# Amino acids and acylcarnitines in wild-type mouse quadriceps at ZT22 versus ZT10

Quadriceps muscle from 8-month-old male wild-type mice on chow was collected at ZT22, late in the dark phase when mice are active and feeding. It was compared with muscle taken at ZT10, late in the light rest phase. Amino acids and carnitine esters were measured by targeted reversed-phase triple-quadrupole mass spectrometry.

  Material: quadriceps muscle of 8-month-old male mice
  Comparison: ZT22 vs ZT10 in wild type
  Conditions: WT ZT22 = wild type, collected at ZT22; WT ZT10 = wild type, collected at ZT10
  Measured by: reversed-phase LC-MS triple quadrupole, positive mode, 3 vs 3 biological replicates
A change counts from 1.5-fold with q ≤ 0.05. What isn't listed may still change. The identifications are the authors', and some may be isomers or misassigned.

Of 28 compounds tested, 10 were higher and none lower in “WT ZT22” than in “WT ZT10”.

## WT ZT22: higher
{"compound": "Lysine", "fold": "7.4x", "consistent replicates": "3/3"}
{"compound": "Glutamine", "fold": "7.1x", "consistent replicates": "3/3"}
{"compound": "CAR 5:0", "fold": "5.1x", "consistent replicates": "3/3"}
{"compound": "Arginine", "fold": "5x", "consistent replicates": "3/3"}
{"compound": "Methionine", "fold": "3.7x", "consistent replicates": "3/3"}
{"compound": "Asparagine", "fold": "2.6x", "consistent replicates": "3/3"}
{"compound": "Tyrosine", "fold": "2.4x", "consistent replicates": "3/3"}
{"compound": "CAR 4:0", "fold": "2.3x", "consistent replicates": "3/3"}
{"compound": "CAR 3:0", "fold": "2.1x", "consistent replicates": "3/3"}
{"compound": "CAR 2:0", "fold": "1.6x", "consistent replicates": "3/3"}

Several amino acids, led by lysine, glutamine and arginine, are higher at ZT22, as are the short-chain acylcarnitines from C2 to C5. These changes fit nutrient intake and higher fuel use during the feeding phase.